Arabidopsis thaliana At3g52610 GATA zinc finger protein [AT3G52610]

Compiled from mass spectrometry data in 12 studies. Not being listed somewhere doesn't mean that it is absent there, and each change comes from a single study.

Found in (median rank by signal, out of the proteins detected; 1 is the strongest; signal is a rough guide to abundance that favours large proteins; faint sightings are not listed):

cell suspension culture	#1900 of 4800 (1 study)
cultured cells	#2700 of 5100 (2 studies, 2400 to 3000)
root	#3200 of 6200 (2 studies, 3000 to 3300)
seedling	#3500 of 6000 (6 studies, 3000 to 4200)

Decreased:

nitrogen starvation vs control with nitrogen, in Arabidopsis thaliana Col-0 plants: quantified only in control (n=4)